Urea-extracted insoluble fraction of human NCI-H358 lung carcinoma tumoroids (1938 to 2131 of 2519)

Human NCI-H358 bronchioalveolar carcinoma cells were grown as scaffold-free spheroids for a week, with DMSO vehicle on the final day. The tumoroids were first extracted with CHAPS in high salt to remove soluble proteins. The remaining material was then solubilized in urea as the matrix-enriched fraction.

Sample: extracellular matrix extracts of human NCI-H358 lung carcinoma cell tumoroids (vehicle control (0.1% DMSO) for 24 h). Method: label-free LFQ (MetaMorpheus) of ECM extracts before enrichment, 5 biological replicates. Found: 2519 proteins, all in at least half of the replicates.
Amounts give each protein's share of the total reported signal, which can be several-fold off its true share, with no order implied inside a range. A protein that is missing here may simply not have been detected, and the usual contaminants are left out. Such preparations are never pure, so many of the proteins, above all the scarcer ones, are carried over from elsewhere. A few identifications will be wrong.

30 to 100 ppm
AACS (Acetoacetyl-CoA synthetase): usual location: cytoplasm and cytosol; AASDHPPT (L-aminoadipate-semialdehyde dehydrogenase-phosphopantetheinyl transferase): usual location: cytoplasm and cytosol; ABCB1 (ATP-dependent translocase ABCB1): usual location: cell membrane and apical cell membrane; ABI1 (Abl interactor 1): usual location: cytoplasm and nucleus; ACOT8 (Acyl-coenzyme A thioesterase 8): usual location: peroxisome; ACTN1 (Alpha-actinin-1): usual location: cytoplasm and cytoskeleton; ACTR1A (Alpha-centractin): usual location: cytoplasm and cytoskeleton; AGO3 (Protein argonaute-3): usual location: cytoplasm and p-body; AIP (AH receptor-interacting protein): usual location: cytoplasm; ALDH3B1 (Aldehyde dehydrogenase family 3 member B1): usual location: cell membrane; ALDOC (Fructose-bisphosphate aldolase C); ALG12 (Dol-P-Man:Man(7)GlcNAc(2)-PP-Dol alpha-1,6-mannosyltransferase): usual location: endoplasmic reticulum.
AP2S1 (AP-2 complex subunit sigma): usual location: cell membrane and membrane; APEH (Acylamino-acid-releasing enzyme): usual location: cytoplasm; APLP2 (Amyloid beta precursor like protein 2): usual location: cell membrane and nucleus; APPL1 (DCC-interacting protein 13-alpha): usual location: early endosome membrane and nucleus; ARG1 (Arginase-1): usual location: cytoplasm and cytoplasmic granule; ARL1 (ADP-ribosylation factor-like protein 1): usual location: Golgi and membrane; ARPC1B (Actin-related protein 2/3 complex subunit 1B): usual location: cytoplasm and cytoskeleton; ASNS (Asparagine synthetase [glutamine-hydrolyzing]); ATP2B4 (Plasma membrane calcium-transporting ATPase 4): usual location: cell membrane and cell projection; ATP9A (Probable phospholipid-transporting ATPase IIA): usual location: early endosome membrane and recycling endosome membrane; BAZ1B (Tyrosine-protein kinase BAZ1B): usual location: nucleus; BLVRA (Biliverdin reductase A): usual location: cytoplasm and cytosol.
BRD4 (Bromodomain-containing protein 4): usual location: nucleus and chromosome; C1orf43 (Protein C1orf43): usual location: membrane and Golgi; CAPNS1 (Calpain small subunit 1): usual location: cytoplasm and cell membrane; CARM1 (Histone-arginine methyltransferase CARM1): usual location: nucleus and cytoplasm; CCT4 (T-complex protein 1 subunit delta): usual location: cytoplasm and melanosome; CDC42BPB (Serine/threonine-protein kinase MRCK beta): usual location: cytoplasm and cell membrane; CDK9 (Cyclin-dependent kinase 9): usual location: nucleus and cytoplasm; CDS1 (Phosphatidate cytidylyltransferase 1): usual location: endoplasmic reticulum; CEBPZ (CCAAT/enhancer-binding protein zeta): usual location: nucleus; CHST5 (Carbohydrate sulfotransferase 5): usual location: Golgi; CKAP5 (Cytoskeleton-associated protein 5): usual location: cytoplasm and cytoskeleton; CLASP1 (CLIP-associating protein 1): usual location: cytoplasm and cytoskeleton.
CNOT7 (CCR4-NOT transcription complex subunit 7): usual location: nucleus and cytoplasm; CORO1B (Coronin-1B): usual location: cytoplasm and cytoskeleton; CPNE1 (Copine-1): usual location: nucleus and cytoplasm; CRTAP (Cartilage-associated protein): usual location: secreted and extracellular space; CSPG4 (Chondroitin sulfate proteoglycan 4): usual location: cell membrane and apical cell membrane; CSTF3 (Cleavage stimulation factor subunit 3): usual location: nucleus; CUL4B (Cullin-4B): usual location: cytoplasm and nucleus; CUL5 (Cullin-5): usual location: nucleus; CYRIA (CYFIP-related Rac1 interactor A): usual location: membrane; DDT (D-dopachrome decarboxylase): usual location: cytoplasm; DDX3Y (ATP-dependent RNA helicase DDX3Y): usual location: cytoplasm and nucleus; DDX41 (Probable ATP-dependent RNA helicase DDX41): usual location: nucleus and cytoplasm.
DDX52 (Probable ATP-dependent RNA helicase DDX52): usual location: nucleus and nucleolus; DECR1 (2,4-dienoyl-CoA reductase [(3E)-enoyl-CoA-producing], mitochondrial): usual location: mitochondrion; DERL2 (Derlin-2): usual location: endoplasmic reticulum; DNAJB2 (DnaJ homolog subfamily B member 2): usual location: cytoplasm and nucleus; DNAJC3 (DnaJ homolog subfamily C member 3): usual location: endoplasmic reticulum; DNTTIP1 (Deoxynucleotidyltransferase terminal-interacting protein 1): usual location: nucleus; DPYSL2 (Dihydropyrimidinase-related protein 2): usual location: cytoplasm and cytosol; DST (Dystonin): usual location: cytoplasm and cytoskeleton; DYNLRB2 (Dynein light chain roadblock-type 2): usual location: cytoplasm and cytoskeleton; ECHS1 (Enoyl-CoA hydratase, mitochondrial): usual location: mitochondrion; EFNA1 (Ephrin-A1): usual location: cell membrane and secreted; EGFR (Epidermal growth factor receptor): usual location: cell membrane and endoplasmic reticulum.
EIF2B1 (Translation initiation factor eIF2B subunit alpha): usual location: cytoplasm and cytosol; EIF3J (Eukaryotic translation initiation factor 3 subunit J): usual location: cytoplasm; ELP3 (Elongator complex protein 3): usual location: cytoplasm and nucleus; EMC10 (ER membrane protein complex subunit 10): usual location: endoplasmic reticulum and secreted; EML4 (Echinoderm microtubule-associated protein-like 4): usual location: cytoplasm and cytoskeleton; EPHB2 (Ephrin type-B receptor 2): usual location: cell membrane and cell projection; EPX (Eosinophil peroxidase): usual location: cytoplasmic granule; FBLN2 (Fibulin-2): usual location: secreted and extracellular space; FHOD1 (FH1/FH2 domain-containing protein 1): usual location: cytoplasm and cytoskeleton; FIP1L1 (Pre-mRNA 3'-end-processing factor FIP1): usual location: nucleus; FMR1 (Fragile X messenger ribonucleoprotein 1): usual location: cytoplasm and cytoplasmic ribonucleoprotein granule; FRK (Tyrosine-protein kinase FRK): usual location: cytoplasm and nucleus.
GBE1 (1,4-alpha-glucan-branching enzyme); GCC2 (GRIP and coiled-coil domain-containing protein 2): usual location: cytoplasm and Golgi; GFAP (Glial fibrillary acidic protein): usual location: cytoplasm; GIT1 (ARF GTPase-activating protein GIT1): usual location: cytoplasm and synapse; GLYR1 (Cytokine-like nuclear factor N-PAC): usual location: nucleus and chromosome; GRHPR (Glyoxylate reductase/hydroxypyruvate reductase); GRK2 (Beta-adrenergic receptor kinase 1): usual location: cytoplasm and cell membrane; GSTO1 (Glutathione S-transferase omega-1): usual location: cytoplasm and cytosol; GTF3C1 (General transcription factor 3C polypeptide 1): usual location: nucleus; GTF3C3 (General transcription factor 3C polypeptide 3): usual location: nucleus; GTF3C5 (General transcription factor 3C polypeptide 5): usual location: nucleus; HAT1 (Histone acetyltransferase type B catalytic subunit): usual location: nucleus and mitochondrion.
HOOK3 (Protein Hook homolog 3): usual location: cytoplasm and cytoskeleton; HSP90AA1 (Heat shock protein HSP 90-alpha): usual location: nucleus and cytoplasm; HSP90B2P (Putative endoplasmin-like protein); HSPA1L (Heat shock 70 kDa protein 1-like); KDM1A (Lysine-specific histone demethylase 1A): usual location: nucleus and chromosome; LARP4 (La-related protein 4): usual location: cytoplasm and stress granule; LMTK2 (Serine/threonine-protein kinase LMTK2): usual location: membrane; LRIF1 (Ligand-dependent nuclear receptor-interacting factor 1): usual location: chromosome and nucleus; LRRC1 (Leucine-rich repeat-containing protein 1): usual location: cytoplasm and membrane; LSM3 (U6 snRNA-associated Sm-like protein LSm3): usual location: nucleus; LSM8 (U6 snRNA-associated Sm-like protein LSm8): usual location: nucleus; MAP1LC3B2 (Microtubule-associated protein 1 light chain 3 beta 2): usual location: cytoplasmic vesicle and autophagosome membrane.
MPHOSPH8 (M-phase phosphoprotein 8): usual location: nucleus and chromosome; MRPS18A (Large ribosomal subunit protein mL66): usual location: mitochondrion; MRPS21 (Small ribosomal subunit protein bS21m): usual location: mitochondrion; MRPS26 (Small ribosomal subunit protein mS26): usual location: mitochondrion; MRPS28 (Small ribosomal subunit protein bS1m): usual location: mitochondrion; MRPS30 (Large ribosomal subunit protein mL65): usual location: mitochondrion; MRPS31 (Small ribosomal subunit protein mS31): usual location: mitochondrion; MTFR1L (Mitochondrial fission regulator 1-like): usual location: mitochondrion; MUL1 (Mitochondrial ubiquitin ligase activator of NFKB 1): usual location: mitochondrion and peroxisome; MYD88 (Myeloid differentiation primary response protein MyD88): usual location: cytoplasm and nucleus; MYO9B (Unconventional myosin-IXb): usual location: cytoplasm and cell cortex; NAGK (N-acetyl-D-glucosamine kinase).
NCBP3 (Nuclear cap-binding protein subunit 3): usual location: nucleus and cytoplasm; NCEH1 (Neutral cholesterol ester hydrolase 1): usual location: cell membrane and microsome; NECAP2 (Adaptin ear-binding coat-associated protein 2): usual location: cytoplasmic vesicle and clathrin-coated vesicle membrane; NEK9 (Serine/threonine-protein kinase Nek9): usual location: cytoplasm and nucleus; NME7 (Nucleoside diphosphate kinase homolog 7): usual location: cytoplasm and cytoskeleton; NPNT (Nephronectin): usual location: secreted and extracellular space; NTPCR (Cancer-related nucleoside-triphosphatase); NUCB1 (Nucleobindin-1): usual location: Golgi and cytoplasm; NUP133 (Nuclear pore complex protein Nup133): usual location: nucleus and nuclear pore complex; OTUD6B (Deubiquitinase OTUD6B); PBDC1 (Protein PBDC1); PC (Pyruvate carboxylase, mitochondrial): usual location: mitochondrion.
PCDH1 (Protocadherin-1): usual location: cell junction and cell membrane; PDLIM5 (PDZ and LIM domain protein 5): usual location: postsynaptic density and presynapse; PELP1 (Proline-, glutamic acid- and leucine-rich protein 1): usual location: nucleus and nucleolus; PFDN5 (Prefoldin subunit 5): usual location: nucleus and cytoplasm; PLIN2 (Perilipin-2): usual location: membrane and lipid droplet; PLRG1 (Pleiotropic regulator 1): usual location: nucleus; PLS3 (Plastin-3): usual location: cytoplasm; PLTP (Phospholipid transfer protein): usual location: secreted and nucleus; POLR1C (DNA-directed RNA polymerases I and III subunit RPAC1): usual location: nucleus and nucleolus; PPID (Peptidyl-prolyl cis-trans isomerase D): usual location: cytoplasm and nucleus; PPP1CC (Serine/threonine-protein phosphatase PP1-gamma catalytic subunit): usual location: cytoplasm and nucleus; PPP1R12A (Protein phosphatase 1 regulatory subunit 12A): usual location: cytoplasm and cytoskeleton.
PPP2R5E (Serine/threonine-protein phosphatase 2A 56 kDa regulatory subunit epsilon isoform): usual location: cytoplasm; PSIP1 (PC4 and SFRS1-interacting protein): usual location: nucleus; PSMA8 (Proteasome subunit alpha-type 8): usual location: nucleus; RAB34 (Ras-related protein Rab-34): usual location: cytoplasm and Golgi; RBM12 (RNA-binding protein 12): usual location: nucleus; RBM26 (RNA-binding protein 26); RCL1 (RNA 3'-terminal phosphate cyclase-like protein): usual location: nucleus and nucleolus; REEP5 (Receptor expression-enhancing protein 5): usual location: endoplasmic reticulum and sarcoplasmic reticulum membrane; RFC1 (Replication factor C subunit 1): usual location: nucleus; RFC3 (Replication factor C subunit 3): usual location: nucleus; RFC5 (Replication factor C subunit 5): usual location: nucleus; RIN1 (Ras and Rab interactor 1): usual location: cytoplasm and membrane.
RING1 (E3 ubiquitin-protein ligase RING1): usual location: nucleus; RRAS2 (Ras-related protein R-Ras2): usual location: cell membrane and Golgi; RTRAF (RNA transcription, translation and transport factor protein): usual location: nucleus and cytoplasm; S100A4 (Protein S100-A4): usual location: secreted and nucleus; SAMHD1 (Deoxynucleoside triphosphate triphosphohydrolase SAMHD1): usual location: nucleus and chromosome; SAP18 (Histone deacetylase complex subunit SAP18): usual location: nucleus and cytoplasm; SEC24C (Protein transport protein Sec24C): usual location: cytoplasmic vesicle and copii-coated vesicle membrane; SEC63 (Translocation protein SEC63 homolog): usual location: endoplasmic reticulum; SF3A2 (Splicing factor 3A subunit 2): usual location: nucleus; SLC27A4 (Long-chain fatty acid transport protein 4): usual location: endoplasmic reticulum; SLC30A7 (Zinc transporter 7): usual location: Golgi and cytoplasmic vesicle; SMAD3 (Mothers against decapentaplegic homolog 3): usual location: cytoplasm and nucleus.
SMARCA4 (SWI/SNF-related matrix-associated actin-dependent regulator of chromatin subfamily A member 4): usual location: nucleus; SMARCB1 (SWI/SNF-related matrix-associated actin-dependent regulator of chromatin subfamily B member 1): usual location: nucleus; SMU1 (WD40 repeat-containing protein SMU1): usual location: cytoplasm and nucleus; SNTB1 (Beta-1-syntrophin): usual location: cell membrane and sarcolemma; SNX3 (Sorting nexin-3): usual location: early endosome and cytoplasmic vesicle; SRPX2 (Sushi repeat-containing protein SRPX2): usual location: secreted and cytoplasm; SRRM1 (Serine/arginine repetitive matrix protein 1): usual location: nucleus; STAT3 (Signal transducer and activator of transcription 3): usual location: cytoplasm and nucleus; STX6 (Syntaxin-6): usual location: Golgi and recycling endosome membrane; STXBP1 (Syntaxin-binding protein 1): usual location: cytoplasm and cytosol; SUPT6H (Transcription elongation factor SPT6): usual location: nucleus; SUSD2 (Sushi domain-containing protein 2): usual location: cell membrane.
TARS2 (Threonine--tRNA ligase, mitochondrial): usual location: mitochondrion; TBL1XR1 (F-box-like/WD repeat-containing protein TBL1XR1): usual location: nucleus; TCP1 (T-complex protein 1 subunit alpha): usual location: cytoplasm and cytosol; THADA (tRNA (32-2'-O)-methyltransferase regulator THADA); TIAL1 (Nucleolysin TIAR): usual location: nucleus and cytoplasm; TJP1 (Tight junction protein 1): usual location: cell membrane and cell junction; TMED3 (Transmembrane emp24 domain-containing protein 3): usual location: endoplasmic reticulum and Golgi; TMPPE (Transmembrane protein with metallophosphoesterase domain): usual location: membrane; TOMM7 (Mitochondrial import receptor subunit TOM7 homolog): usual location: mitochondrion; TRIM27 (Zinc finger protein RFP): usual location: nucleus and cytoplasm; TRIM56 (E3 ubiquitin-protein ligase TRIM56): usual location: cytoplasm; TRIP13 (Pachytene checkpoint protein 2 homolog).
TRPM4 (Transient receptor potential cation channel subfamily M member 4): usual location: cell membrane and endoplasmic reticulum; TTLL12 (Tubulin--tyrosine ligase-like protein 12): usual location: cytoplasm and midbody; U2SURP (U2 snRNP-associated SURP motif-containing protein): usual location: nucleus; UBXN1 (UBX domain-containing protein 1): usual location: cytoplasm; UBXN4 (UBX domain-containing protein 4): usual location: endoplasmic reticulum and nucleus; UBXN7 (UBX domain-containing protein 7): usual location: nucleus; UCK2 (Uridine-cytidine kinase 2); UTP14A (U3 small nucleolar RNA-associated protein 14 homolog A): usual location: nucleus and nucleolus; UTP3 (Something about silencing protein 10): usual location: nucleus and nucleolus; VCAN (Versican core protein): usual location: secreted and extracellular space; VTCN1 (V-set domain-containing T-cell activation inhibitor 1): usual location: cell membrane; XPO5 (Exportin-5): usual location: nucleus and cytoplasm.
XPR1 (Solute carrier family 53 member 1): usual location: cell membrane; ZCCHC8 (Zinc finger CCHC domain-containing protein 8): usual location: nucleus and nucleoplasm.